Title: NCU09347 – Fructose-2,6-bisphosphatase in Neurospora crassa

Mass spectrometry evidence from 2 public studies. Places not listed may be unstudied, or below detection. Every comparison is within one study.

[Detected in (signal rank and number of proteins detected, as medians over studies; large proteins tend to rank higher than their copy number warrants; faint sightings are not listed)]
- cultured cells [no. 1100 of 3600 (1 study)]
- conidia [no. 1300 of 3600 (1 study)]
- mycelium [no. 1400 of 3600 (1 study)]